== VPS13B (Intermembrane lipid transfer protein VPS13B), Homo sapiens [Q7Z7G8] ==

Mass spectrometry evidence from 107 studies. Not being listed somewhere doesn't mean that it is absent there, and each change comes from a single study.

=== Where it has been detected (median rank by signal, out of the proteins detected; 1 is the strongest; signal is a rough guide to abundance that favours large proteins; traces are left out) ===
- vertebra bone marrow | no. 120 of 5400 (1 study)
- lymph node | no. 130 of 2000 (1 study)
- pelvis bone marrow | no. 230 of 5500 (1 study)
- vertebra | no. 600 of 5700 (1 study)
- pelvis | no. 630 of 5400 (1 study)
- D283 Med cells | no. 850 of 9600 (1 study)
- skull bone marrow | no. 800 of 4300 (1 study)
- skull | no. 1200 of 5100 (1 study)
- IMR-32 cells | no. 1300 of 3200 (1 study)
- THP-1 macrophages (Homo sapiens with Vaccinia virus) | no. 2100 of 7200 (1 study)
- MDA-MB-231-LM2 cells | no. 1900 of 5600 (1 study)
- SK-BR-3 cells | no. 1900 of 5600 (1 study)
- LS180 cells | no. 2900 of 11000 (1 study)
- KBM-7 cells | no. 2400 of 7500 (1 study)
- peripheral blood leukemia cells | no. 2700 of 5600 (1 study)
- skeletal muscle fibers | no. 2000 of 3200 (1 study)
- PSN1 cells | no. 3500 of 8900 (1 study)
- kidney tubular epithelial cells | no. 3600 of 9200 (1 study)
- JJN-3 cells | no. 3500 of 8400 (1 study)
- NCI-H929 cells | no. 3500 of 8500 (1 study)
- MDA-MB-468 cells | no. 3600 of 8200 (2 studies, 2100 to 5000)
- mesenchymal stem cells | no. 3200 of 6300 (1 study)
- MCF7 cells | no. 3400 of 6600 (5 studies, 600 to 4300)
- PANC-1 cells | no. 3800 of 8200 (2 studies, 2500 to 5200)
- cultured breast cell line | no. 3500 of 6900 (1 study)
- Jurkat cells | no. 4000 of 8400 (2 studies, 1800 to 6200)
- induced pluripotent stem cells | no. 4000 of 8800 (4 studies, 1600 to 5600)
- RC-K8 cells | no. 3900 of 7800 (1 study)
- 1321N1 cells | no. 4700 of 11000 (1 study)
- BT-474 cells | no. 4000 of 7700 (2 studies, 1800 to 6100)
- COR-L24 cells | no. 4200 of 8500 (1 study)
- LM2 cells | no. 3900 of 7100 (1 study)
- HCT116 cells | no. 4200 of 7600 (8 studies, middle half 4000 to 4500)
- germinal vesicle oocytes | no. 3700 of 6000 (1 study)
- OCI-Ly1 cells | no. 4300 of 7900 (1 study)
- U2OS cells | no. 4400 of 8300 (4 studies, 4000 to 6200)
- pleura | no. 3600 of 5500 (1 study)
- HFFF-TERT fibroblasts (Homo sapiens with Human betaherpesvirus 5) | no. 4300 of 7800 (1 study)
- NCI-H1568 cells | no. 4100 of 7200 (1 study)
- MCF10A cells | no. 4200 of 7500 (2 studies, 2200 to 6300)
- MDA-MB-231 cells | no. 4100 of 7000 (6 studies, 1400 to 6300)
- HMC3 cells | no. 4400 of 8100 (2 studies, 4100 to 4800)
- hTERT RPE-1 cells | no. 4200 of 7100 (1 study)
- HEK293 cells | no. 4700 of 8700 (5 studies, 2800 to 6000)
- urothelial cells | no. 4400 of 7500 (1 study)
- THP-1 cells | no. 4100 of 6500 (2 studies, 3700 to 4500)
- Hs 578T cells | no. 3800 of 5500 (1 study)
- mammary xenograft tumor (Homo sapiens with Mus musculus) | no. 4600 of 8100 (1 study)
- A549 cells (Homo sapiens with Influenza A virus) | no. 4800 of 8800 (2 studies, 4600 to 5100)
- A549 cells | no. 4800 of 8700 (2 studies, 4100 to 5600)
- soleus muscle | no. 4000 of 5800 (1 study)
- A375 cells | no. 4600 of 7600 (2 studies, 4300 to 4900)
- KYSE-270 cells | no. 4800 of 8300 (1 study)
- TT cells | no. 4700 of 8100 (1 study)
- A-498 cells | no. 4600 of 7400 (1 study)
- mesangial cells | no. 4400 of 6800 (1 study)
- SUM159PT cells | no. 4300 of 6400 (3 studies, 2200 to 4600)
- urothelial cells (Homo sapiens with BK polyomavirus) | no. 4700 of 7500 (1 study)
- renal proximal tubular epithelial cells | no. 4700 of 7500 (1 study)
- MEL202 R625G-DEG cells | no. 4800 of 7900 (1 study)
- renal proximal tubular epithelial cells (Homo sapiens with BK polyomavirus) | no. 4700 of 7500 (1 study)
- Huh7 cells | no. 4800 of 7600 (5 studies, 2800 to 5600)
- HEK293T cells | no. 4800 of 7600 (5 studies, 2700 to 5700)
- TIG-3 cells | no. 4600 of 6700 (1 study)
- embryoid bodies | no. 5500 of 9500 (1 study)
- LPS141 cells | no. 4600 of 6600 (1 study)
- trophectoderm-like cells | no. 5300 of 8600 (1 study)
- iPSC-derived cardiomyocytes | no. 6000 of 11000 (1 study)
- cultured cancer cells | no. 5200 of 8300 (1 study)
- RKO cells | no. 5000 of 7400 (1 study)
- iPSC-derived retinal pigment epithelium | no. 5100 of 7600 (1 study)
- Mast97 cells | no. 5500 of 8700 (1 study)
- Huh7 cells (Homo sapiens with Severe acute respiratory syndrome coronavirus 2) | no. 5100 of 7600 (1 study)
- 293T cells | no. 5200 of 7600 (1 study)
- 293T cells (Homo sapiens with Severe acute respiratory syndrome coronavirus 2) | no. 5200 of 7600 (1 study)
- SK-MEL-28 cells | no. 6200 of 11000 (1 study)
- SH-SY5Y cells | no. 5700 of 9000 (2 studies, 5600 to 5800)
- HT-29 cells | no. 5200 of 7500 (1 study)
- NCI-H660 cells | no. 6000 of 9500 (1 study)
- KCNR cells | no. 5800 of 8700 (1 study)
- foreskin fibroblasts | no. 5900 of 9000 (1 study)
- embryonic stem cells | no. 6100 of 9000 (1 study)
- MAST109 cells | no. 6000 of 8700 (1 study)

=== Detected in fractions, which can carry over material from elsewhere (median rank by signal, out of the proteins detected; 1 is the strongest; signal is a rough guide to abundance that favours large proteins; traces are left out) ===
- MCF-12F cells, mitochondria | no. 380 of 2100 (1 study)

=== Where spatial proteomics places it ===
- golgi apparatus | HEK293 cells
- Golgi apparatus | iNeurons

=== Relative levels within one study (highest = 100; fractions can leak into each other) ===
- HCC1419 cells 100, MCF7 cells 66, T47D cells 62, HCC38 cells 57, down to BT-20 cells 47
- COR-L24 cells 100, TT cells 65, KYSE-270 cells 61, SU.86.86 cells 16

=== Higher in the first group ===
- human induced pluripotent stem cells 201B7 vs human dermal fibroblasts HDF1388 in culture; iPSC 201B7 vs parental dermal fibroblasts: 3.9× (n=3)
- human iPSC-derived cardiomyocytes; day 60 vs day 5 of maturation, wild type: 3.7× (n=3)
- human iPSC-derived cardiomyocytes; day 60 vs day 5 of maturation, cTnC D65A mutant: 3.7× (n=3)
- human MCF-7 breast cancer cells FACS-sorted from 3D spheroids; co-culture with neural progenitor cells vs spheroids alone: 1.4× (n=4)

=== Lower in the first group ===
- human A549 cells; influenza A virus infection (18 h) vs mock: 1.6× (n=3)
- human HMC3 microglial cells; narciclasine (24 h) vs DMSO: 1.5× (n=3)
- human HMC3 microglial cells; Torin2 (24 h) vs DMSO: 1.5× (n=3)
- proliferative early-passage human IMR90 lung fibroblasts; DMAG-17 (3 days) vs untreated: 2.1× (n=3)
- H9 human embryonic stem cells differentiating into induced neurons by NGN2 induction; day 8 vs day 0 of neuronal differentiation: 1.3× (n=2)
- H9 human embryonic stem cells differentiating into induced neurons by NGN2 induction; day 10 vs day 0 of neuronal differentiation: 1.4× (n=2)
- H9 human embryonic stem cells differentiating into induced neurons by NGN2 induction; day 12 vs day 0 of neuronal differentiation: 1.4× (n=2)
- human KOLF2.1J iPSCs differentiated into neurons in culture; day 7 of neuronal differentiation vs undifferentiated iPSCs: 2.7× (n=5)
- human KOLF2.1J iPSCs differentiated into neurons in culture; day 14 of neuronal differentiation vs undifferentiated iPSCs: 7.4× (n=5)
- human KOLF2.1J iPSCs differentiated into neurons in culture; day 21 of neuronal differentiation vs undifferentiated iPSCs: 3.3× (n=5)
- human KOLF2.1J iPSCs differentiated into neurons in culture; day 28 of neuronal differentiation vs undifferentiated iPSCs: 4.5× (n=5)
- human PaTu-8988T pancreatic cancer cells; 5 uM brequinar (24 h) vs DMSO: 1.5× (n=3)
- human SEM B-cell acute lymphoblastic leukemia cells carrying an auxin-inducible degron on CTCF; CTCF degradation by IAA (12 h) vs untreated: 1.6× (n=3)
- human SEM B-cell acute lymphoblastic leukemia cells carrying an auxin-inducible degron on CTCF; CTCF degradation by IAA (24 h) vs untreated: 1.8× (n=3)
- human SEM B-cell acute lymphoblastic leukemia cells carrying an auxin-inducible degron on CTCF; CTCF degradation by IAA (48 h) vs untreated: 2× (n=3)

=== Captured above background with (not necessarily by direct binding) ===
- co-immunoprecipitates from transfected human cells; IL-23alpha co-IP vs empty vector, both UV-irradiated: 2.5× (n=3)
- BirA*-FLAG bait BioID streptavidin pull-downs from human Flp-In T-REx 293 cells; Kir2.1 Δ314-315 mutant BioID vs transmembrane control BioID: quantified only in Kir2.1 mutant (n=3)
- RNA-binding protein pull-downs from human Jurkat T cells co-incubated with EVs from RBE cells; EV RNA-tagged pull-down vs control, 5 h co-incubation: quantified only in EV RNA 5 h (n=3)
- streptavidin pull-downs from human MCF-7 SCYL1 knockout cells expressing BirA fusion proteins; SCYL1(WT)-BirA vs BirA only: 2.1× (n=12)
- streptavidin pull-downs of biotinylated proteins from human umbilical vein endothelial cells (HUVEC); Rab27a-APEX2 pull-down vs NES-APEX2 pull-down: 3.7× (n=3)
- streptavidin pull-downs of biotinylated proteins from human umbilical vein endothelial cells (HUVEC); Rab3b-APEX2 pull-down vs NES-APEX2 pull-down: 4.2× (n=3)

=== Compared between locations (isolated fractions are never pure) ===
- Homo sapiens A549 cells; late vs early endosomes, infected without amphotericin B: 3.5× lower (n=3)

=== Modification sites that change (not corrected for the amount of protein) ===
- S1002 phosphorylation (Q7Z7G8): human PANC-1 pancreatic carcinoma cells; vvDD-IL2 vaccinia virus infection vs mock: 1.3× higher (n=4)
- S1019 phosphorylation (Q7Z7G8): human DLD-1 cells; 10% serum (10 min) vs untreated: 6.4× lower (n=4)
- S1033 phosphorylation (Q7Z7G8): human PANC-1 pancreatic carcinoma cells; vvDD-IL2 vaccinia virus infection vs mock: 1.3× higher (n=4)
- S1263 phosphorylation (Q7Z7G8): human retinal pigment epithelial cells; USP7 inhibitor (2 h) vs untreated: 1.6× higher (n=3)
- S1815 phosphorylation (Q7Z7G8): human OVCAR5 ovarian cancer cells; cisplatin for 24 h vs untreated, V5-CT45 cells: 3.1× lower (n=4)
- S3052 phosphorylation (Q7Z7G8): human cardiac myocytes (HCM) in culture; 10% serum (10 min) vs untreated: 17× higher (n=4)
- S3052 phosphorylation (Q7Z7G8): human ML-1 cells; 10% serum (10 min) vs untreated: 1.5× higher (n=4)
- S414 phosphorylation (Q7Z7G8): human BT-474 cells; 10% serum (10 min) vs untreated: 1.6× lower (n=4)
- S414 phosphorylation (Q7Z7G8): human cardiac myocytes (HCM) in culture; 10% serum (10 min) vs untreated: 5× lower (n=4)
- S414 phosphorylation (Q7Z7G8): human DLD-1 cells; 10% serum (10 min) vs untreated: 2.4× lower (n=4)
- S414 phosphorylation (Q7Z7G8): human ML-1 cells; 10% serum (10 min) vs untreated: 7× lower (n=4)
- S999 phosphorylation (Q7Z7G8): human PANC-1 pancreatic carcinoma cells; vvDD-IL2 vaccinia virus infection vs mock: 1.4× higher (n=4)
- T1025 phosphorylation (Q7Z7G8): human ML-1 cells; 10% serum (10 min) vs untreated: 2.5× lower (n=4)
- T1262 phosphorylation (Q7Z7G8): human BT-474 cells; 10% serum (10 min) vs untreated: 24× lower (n=4)
- T3051 phosphorylation (Q7Z7G8): human BL-2 Burkitt lymphoma cells; 30 min anti-IgM stimulation vs unstimulated, both with DMSO solvent: 3.2× higher (n=2)
- T3051 and/or S3052 phosphorylation (Q7Z7G8): human OVCAR-8 ovarian cancer cells; brigatinib (2.5 µM, 24 h) vs untreated: 2× lower (n=3)